Title: A0A0D9REE3 (Aldedh domain-containing protein), Chlorocebus sabaeus

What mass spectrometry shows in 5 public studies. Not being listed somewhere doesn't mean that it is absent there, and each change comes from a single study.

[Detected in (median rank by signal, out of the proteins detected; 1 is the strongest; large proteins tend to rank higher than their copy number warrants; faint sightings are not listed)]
• Vero E6 cells (Chlorocebus sabaeus with Severe acute respiratory syndrome coronavirus 2): no. 870 of 4300 (4 studies, 670 to 1300)
• COS-7 cells: no. 1600 of 7900 (1 study)
• Vero E6 cells: no. 1600 of 5100 (2 studies, 1300 to 1800)